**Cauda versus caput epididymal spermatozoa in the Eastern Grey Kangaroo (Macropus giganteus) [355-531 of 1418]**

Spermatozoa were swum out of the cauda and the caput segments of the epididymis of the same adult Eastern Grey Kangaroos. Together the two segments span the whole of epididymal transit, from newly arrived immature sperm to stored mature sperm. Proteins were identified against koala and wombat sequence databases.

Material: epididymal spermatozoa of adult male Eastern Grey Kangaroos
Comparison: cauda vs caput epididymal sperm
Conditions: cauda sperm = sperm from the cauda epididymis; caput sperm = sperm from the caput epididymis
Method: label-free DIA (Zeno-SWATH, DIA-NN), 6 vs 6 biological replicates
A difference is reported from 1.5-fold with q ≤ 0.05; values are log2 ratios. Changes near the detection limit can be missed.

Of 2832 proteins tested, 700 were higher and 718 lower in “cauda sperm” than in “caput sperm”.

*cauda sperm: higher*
gene	protein	organism	log2_ratio	q
ALDOA	Fructose-bisphosphate aldolase	Phascolarctos cinereus	+1.4	4e-05
DNAH8	Dynein axonemal heavy chain 8	Vombatus ursinus	+1.4	6e-05
IQCD	Dynein regulatory complex protein 10	Vombatus ursinus	+1.4	0.01
CFAP20	Cilia and flagella associated protein 20	Vombatus ursinus	+1.4	6e-05
CHDH	Choline dehydrogenase	Vombatus ursinus	+1.4	6e-05
GAPDH	Glyceraldehyde-3-phosphate dehydrogenase	Phascolarctos cinereus	+1.4	6e-05
SPAG6	Sperm-associated antigen 6	Vombatus ursinus	+1.3	0.0001
DNAH6	Dynein axonemal heavy chain 6	Vombatus ursinus	+1.3	0.0001
LOC110221646	ATP-binding cassette sub-family A member 3-like isoform X1	Phascolarctos cinereus	+1.3	6e-05
DYNLL2	Dynein light chain	Vombatus ursinus	+1.3	0.0004
TOE1	Target of EGR1 protein 1	Vombatus ursinus	+1.3	6e-05
ETFRF1	Electron transfer flavoprotein regulatory factor 1	Vombatus ursinus	+1.3	0.0002
CCDC114	Coiled-coil domain-containing protein 114	Phascolarctos cinereus	+1.3	9e-05
DNAH17	Dynein axonemal heavy chain 17	Phascolarctos cinereus	+1.3	7e-05
HIBADH	3-hydroxyisobutyrate dehydrogenase	Phascolarctos cinereus	+1.3	7e-05
NME5	Nucleoside diphosphate kinase homolog 5	Vombatus ursinus	+1.3	8e-05
DYNLT1	Dynein light chain Tctex-type 1	Phascolarctos cinereus	+1.3	9e-05
LOC114025146	Choline/carnitine acyltransferase domain-containing protein	Vombatus ursinus	+1.3	6e-05
DRC1	Dynein regulatory complex protein 1	Vombatus ursinus	+1.3	0.006
TRIM69	E3 ubiquitin-protein ligase TRIM69 isoform X1	Phascolarctos cinereus	+1.3	0.0002
ATP8B3	Phospholipid-transporting ATPase	Vombatus ursinus	+1.3	0.001
AK7	Adenylate kinase 7	Vombatus ursinus	+1.3	6e-05
CFAP45	Cilia- and flagella-associated protein 45	Phascolarctos cinereus	+1.3	7e-05
GATD3	Glutamine amidotransferase class 1 domain containing 3	Vombatus ursinus	+1.3	0.0001
MPC1L	Mitochondrial pyruvate carrier	Phascolarctos cinereus	+1.3	0.0006
NUP35	Nucleoporin NUP53	Phascolarctos cinereus	+1.3	0.01
MFF	Mitochondrial fission factor	Vombatus ursinus	+1.3	7e-05
FASN	Fatty acid synthase	Phascolarctos cinereus	+1.3	0.0005
LOC114032246	Proline dehydrogenase	Vombatus ursinus	+1.3	7e-05
SAMD15	Sterile alpha motif domain-containing protein 15	Phascolarctos cinereus	+1.3	0.0005
DNALI1	Axonemal dynein light intermediate polypeptide 1	Phascolarctos cinereus	+1.3	0.0001
DNAI2	Dynein axonemal intermediate chain 2	Phascolarctos cinereus	+1.3	9e-05
ACO2	Aconitate hydratase, mitochondrial	Vombatus ursinus	+1.3	6e-05
HK1	hexokinase	Phascolarctos cinereus	+1.3	0.0002
A0A4X2JSX4	SPTY2D1 opposite strand	Vombatus ursinus	+1.3	0.0002
A0A4X2LHH1	Carnitine O-palmitoyltransferase 2, mitochondrial	Vombatus ursinus	+1.3	7e-05
LYRM4	LYR motif containing 4	Vombatus ursinus	+1.3	9e-05
CFAP69	Cilia- and flagella-associated protein 69 isoform X1	Phascolarctos cinereus	+1.3	0.002
NUP210L	Nuclear pore membrane glycoprotein 210-like isoform X4	Phascolarctos cinereus	+1.3	6e-05
LOC110215211	non-specific serine/threonine protein kinase	Phascolarctos cinereus	+1.3	0.002
BDH1	D-beta-hydroxybutyrate dehydrogenase, mitochondrial	Vombatus ursinus	+1.3	0.0002
CENPA	Centromere protein A	Vombatus ursinus	+1.3	0.0001
KIF9	Kinesin-like protein	Phascolarctos cinereus	+1.3	0.0002
DNAH17	Dynein axonemal heavy chain 17	Vombatus ursinus	+1.3	7e-05
MPC2	Mitochondrial pyruvate carrier	Vombatus ursinus	+1.3	0.0002
ZMYND12	Zinc finger MYND domain-containing protein 12 isoform X2	Phascolarctos cinereus	+1.3	0.0003
PPP3CC	Serine/threonine-protein phosphatase	Phascolarctos cinereus	+1.3	0.0001
CCDC183	Coiled-coil domain-containing protein 183 isoform X1	Phascolarctos cinereus	+1.3	0.0001
DNAJB13	DnaJ homolog subfamily B member 13	Phascolarctos cinereus	+1.3	7e-05
LDHA	L-lactate dehydrogenase	Phascolarctos cinereus	+1.3	7e-05
LOC110200709	Membrane-spanning 4-domains subfamily A member 14-like	Phascolarctos cinereus	+1.3	7e-05
SLC25A31	ADP/ATP translocase	Phascolarctos cinereus	+1.3	7e-05
TEKT3	Tektin	Phascolarctos cinereus	+1.3	0.0002
CFAP57	Cilia- and flagella-associated protein 57	Vombatus ursinus	+1.3	0.0001
CS	Citrate synthase	Vombatus ursinus	+1.3	7e-05
CMPK2	UMP-CMP kinase 2, mitochondrial	Vombatus ursinus	+1.3	7e-05
TPP2	Tripeptidyl-peptidase 2	Vombatus ursinus	+1.3	0.0002
CCDC173	Coiled-coil domain-containing protein 173	Phascolarctos cinereus	+1.3	0.0004
LOC110209473	Cilia- and flagella-associated protein 43	Phascolarctos cinereus	+1.3	0.007
CHP1	LOW QUALITY PROTEIN: calcineurin B homologous protein 1	Phascolarctos cinereus	+1.3	0.0008
SLC25A41	Solute carrier family 25 member 41	Vombatus ursinus	+1.3	0.004
NIPSNAP1	Nipsnap homolog 1	Vombatus ursinus	+1.3	0.0005
LOC110220707	Fibrous sheath CABYR-binding protein-like	Phascolarctos cinereus	+1.3	0.0005
LOC114053410	Mitochondrial nucleoid factor 1	Vombatus ursinus	+1.3	9e-05
ESYT2	Extended synaptotagmin-2	Vombatus ursinus	+1.3	0.0002
EFCAB6	EF-hand calcium-binding domain-containing protein 6	Phascolarctos cinereus	+1.3	8e-05
IPO4	Importin-4	Phascolarctos cinereus	+1.3	9e-05
PGK1	Phosphoglycerate kinase	Vombatus ursinus	+1.3	7e-05
RGS22	Regulator of G-protein signaling 22 isoform X1	Phascolarctos cinereus	+1.3	6e-05
LOC114040584	Transcription elongation factor, mitochondrial	Vombatus ursinus	+1.3	0.0007
CFAP44	Cilia- and flagella-associated protein 44	Vombatus ursinus	+1.3	0.0003
AK9	Adenylate kinase 9 isoform X1	Phascolarctos cinereus	+1.3	0.0001
ACADM	Medium-chain specific acyl-CoA dehydrogenase, mitochondrial	Vombatus ursinus	+1.3	9e-05
DNAH10	Dynein axonemal heavy chain 10	Vombatus ursinus	+1.3	0.0004
HADHB	Trifunctional enzyme subunit beta, mitochondrial	Phascolarctos cinereus	+1.3	9e-05
ABCA3	ATP binding cassette subfamily A member 3	Vombatus ursinus	+1.3	7e-05
PARK7	Parkinson disease protein 7 homolog	Phascolarctos cinereus	+1.3	0.0001
CIMIP1	Ciliary microtubule inner protein 1	Vombatus ursinus	+1.3	0.0007
HMGB4	High mobility group protein B4	Phascolarctos cinereus	+1.3	0.004
LOC110195022	Hemoglobin subunit beta	Phascolarctos cinereus	+1.2	0.006
PRKACA	cAMP-dependent protein kinase catalytic subunit alpha	Phascolarctos cinereus	+1.2	0.0003
WDR63	WD repeat-containing protein 63 isoform X1	Phascolarctos cinereus	+1.2	8e-05
ME1	Malic enzyme	Phascolarctos cinereus	+1.2	0.0004
SLC25A27	Mitochondrial uncoupling protein 4	Vombatus ursinus	+1.2	0.0007
LRRC34	Leucine-rich repeat-containing protein 34 isoform X1	Phascolarctos cinereus	+1.2	0.0003
LOC110223689	Phospholipase A2	Phascolarctos cinereus	+1.2	0.01
LOC114042642	Cytochrome c oxidase subunit 5A, mitochondrial	Vombatus ursinus	+1.2	9e-05
LOC110202023	Cytochrome c oxidase subunit 7A1, mitochondrial	Phascolarctos cinereus	+1.2	0.0002
CCDC65	Dynein regulatory complex subunit 2	Vombatus ursinus	+1.2	0.0001

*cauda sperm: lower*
gene	protein_name	organism	log2_ratio	q
ERO1B	ERO1-like protein beta	Phascolarctos cinereus	-1.4	7e-05
SEC23IP	SEC23-interacting protein	Vombatus ursinus	-1.4	0.0003
DNAJC3	DnaJ homolog subfamily C member 3	Phascolarctos cinereus	-1.4	0.0003
NPTN	Neuroplastin	Vombatus ursinus	-1.4	0.0002
RPL30	Large ribosomal subunit protein eL30	Phascolarctos cinereus	-1.4	9e-05
AGPS	Alkylglycerone-phosphate synthase	Vombatus ursinus	-1.4	0.003
TTC38	Tetratricopeptide repeat protein 38	Phascolarctos cinereus	-1.4	0.001
MYL12B	Myosin regulatory light chain 12B	Phascolarctos cinereus	-1.4	0.0001
SRI	Sorcin	Vombatus ursinus	-1.4	6e-05
ANXA7	Annexin	Vombatus ursinus	-1.4	0.0001
CMAS	N-acylneuraminate cytidylyltransferase	Vombatus ursinus	-1.4	0.0009
CTSD	Cathepsin D	Vombatus ursinus	-1.4	0.0008
SEC24D	Protein transport protein Sec24D	Phascolarctos cinereus	-1.4	0.0001
VAT1	Synaptic vesicle membrane protein VAT-1 homolog	Vombatus ursinus	-1.4	0.0004
KPNA3	Importin subunit alpha	Vombatus ursinus	-1.4	0.0006
UGGT1	UDP-glucose ceramide glucosyltransferase-like 1	Vombatus ursinus	-1.4	7e-05
PEX14	Peroxisomal membrane protein PEX14	Vombatus ursinus	-1.4	0.002
ITM2B	Integral membrane protein 2	Vombatus ursinus	-1.4	0.0005
TKTL1	Transketolase	Phascolarctos cinereus	-1.4	0.01
SLC46A2	Solute carrier family 46 member 2	Vombatus ursinus	-1.4	0.002
GBA	Glucosylceramidase	Phascolarctos cinereus	-1.4	0.0006
CCDC47	PAT complex subunit CCDC47	Vombatus ursinus	-1.4	0.001
SPCS3	Signal peptidase complex subunit 3	Vombatus ursinus	-1.3	9e-05
SF3B1	Splicing factor 3B subunit 1	Vombatus ursinus	-1.3	0.0005
SSR1	Translocon-associated protein subunit alpha	Phascolarctos cinereus	-1.3	0.0005
GK5	Glycerol kinase 5	Vombatus ursinus	-1.3	0.001
BAG5	BAG family molecular chaperone regulator 5	Vombatus ursinus	-1.3	0.001
COPA	Coatomer subunit alpha	Phascolarctos cinereus	-1.3	9e-05
SRPRA	Signal recognition particle receptor subunit alpha	Vombatus ursinus	-1.3	0.0004
PURB	Purine rich element binding protein B	Vombatus ursinus	-1.3	0.05
PSPH	Phosphoserine phosphatase	Phascolarctos cinereus	-1.3	0.004
CHMP1A	Charged multivesicular body protein 1A	Vombatus ursinus	-1.3	0.001
RPL10A	Ribosomal protein	Vombatus ursinus	-1.3	0.0002
RPL27	60S ribosomal protein L27	Vombatus ursinus	-1.3	0.0008
NHP2	H/ACA ribonucleoprotein complex subunit 2	Vombatus ursinus	-1.3	0.03
FARSA	Phenylalanine--tRNA ligase alpha subunit	Vombatus ursinus	-1.3	0.0002
MAPK1	Mitogen-activated protein kinase	Vombatus ursinus	-1.3	0.0002
TOP1	DNA topoisomerase I	Phascolarctos cinereus	-1.3	0.0009
AOX1	aldehyde oxidase	Phascolarctos cinereus	-1.3	0.005
SSR4	Translocon-associated protein subunit delta	Phascolarctos cinereus	-1.3	0.0002
CANT1	Soluble calcium-activated nucleotidase 1	Vombatus ursinus	-1.3	0.03
COPB1	Coatomer subunit beta	Vombatus ursinus	-1.3	8e-05
RPL31	Large ribosomal subunit protein eL31	Phascolarctos cinereus	-1.3	0.002
MRPL15	Large ribosomal subunit protein uL15m	Phascolarctos cinereus	-1.3	0.03
ZPR1	Zinc finger protein ZPR1	Vombatus ursinus	-1.3	0.001
C4A	Complement C4-A	Phascolarctos cinereus	-1.3	0.008
SELENOF	Selenoprotein F	Phascolarctos cinereus	-1.3	0.02
GALNT7	Polypeptide N-acetylgalactosaminyltransferase	Phascolarctos cinereus	-1.3	0.001
CLTC	Clathrin heavy chain	Vombatus ursinus	-1.3	0.0002
ACO1	Cytoplasmic aconitate hydratase	Vombatus ursinus	-1.2	0.0001
RPL15	Ribosomal protein L15	Phascolarctos cinereus	-1.2	0.0001
EMC7	Endoplasmic reticulum membrane protein complex subunit 7	Vombatus ursinus	-1.2	0.001
AASS	Alpha-aminoadipic semialdehyde synthase, mitochondrial	Vombatus ursinus	-1.2	0.0009
GNS	N-acetylglucosamine-6-sulfatase	Vombatus ursinus	-1.2	0.0004
LOC110202688	Melanoma-associated antigen F1-like	Phascolarctos cinereus	-1.2	0.0002
SEL1L	Protein sel-1 homolog 1	Phascolarctos cinereus	-1.2	9e-05
RPL7	Large ribosomal subunit protein uL30	Phascolarctos cinereus	-1.2	0.0002
SCPEP1	Carboxypeptidase	Phascolarctos cinereus	-1.2	0.003
LOC110220573	DnaJ homolog subfamily A member 1	Phascolarctos cinereus	-1.2	0.0002
NLRX1	NLR family member X1	Phascolarctos cinereus	-1.2	0.003
AP2B1	AP complex subunit beta	Phascolarctos cinereus	-1.2	0.0001
ABCF1	ATP-binding cassette sub-family F member 1	Vombatus ursinus	-1.2	0.008
SPCS1	Signal peptidase complex subunit 1	Phascolarctos cinereus	-1.2	0.001
ALDOC	Fructose-bisphosphate aldolase	Vombatus ursinus	-1.2	0.0004
TMLHE	Trimethyllysine dioxygenase, mitochondrial	Phascolarctos cinereus	-1.2	0.0004
DNAJA2	DnaJ homolog subfamily A member 2	Vombatus ursinus	-1.2	0.0002
RPL36	60S ribosomal protein L36	Vombatus ursinus	-1.2	9e-05
JAGN1	Protein jagunal homolog 1	Vombatus ursinus	-1.2	0.04
RPL8	Large ribosomal subunit protein uL2	Vombatus ursinus	-1.2	0.0009
RCN3	Reticulocalbin-3	Phascolarctos cinereus	-1.2	0.02
COPB2	Coatomer subunit beta'	Vombatus ursinus	-1.2	7e-05
M6PR	Cation-dependent mannose-6-phosphate receptor	Vombatus ursinus	-1.2	0.0001
ANXA2	Annexin	Phascolarctos cinereus	-1.2	0.002
PRKCSH	Glucosidase 2 subunit beta	Vombatus ursinus	-1.2	0.0005
STOML2	Stomatin-like protein 2, mitochondrial	Vombatus ursinus	-1.2	0.0001
LOC110219689	D-3-phosphoglycerate dehydrogenase	Phascolarctos cinereus	-1.2	0.02
MYH11	Myosin-11	Vombatus ursinus	-1.2	0.004
ALG3	Dol-P-Man:Man(5)GlcNAc(2)-PP-Dol alpha-1,3-mannosyltransferase	Vombatus ursinus	-1.2	0.002
MYL9	Myosin light chain 9	Vombatus ursinus	-1.2	0.002
ANXA4	Annexin	Vombatus ursinus	-1.2	0.0004
AK4	Adenylate kinase 4, mitochondrial	Vombatus ursinus	-1.2	0.0006
COPZ1	Coatomer subunit zeta	Phascolarctos cinereus	-1.2	8e-05
SEC11C	Signal peptidase complex catalytic subunit SEC11	Vombatus ursinus	-1.2	0.0001
DPM1	Dolichol-phosphate mannosyltransferase subunit 1	Vombatus ursinus	-1.2	0.0001
ARF4	ADP-ribosylation factor	Vombatus ursinus	-1.2	9e-05
TM9SF3	Transmembrane 9 superfamily member	Vombatus ursinus	-1.2	0.0008
CD81	Tetraspanin	Vombatus ursinus	-1.2	0.006
SEC11A	Signal peptidase complex catalytic subunit SEC11	Vombatus ursinus	-1.2	0.001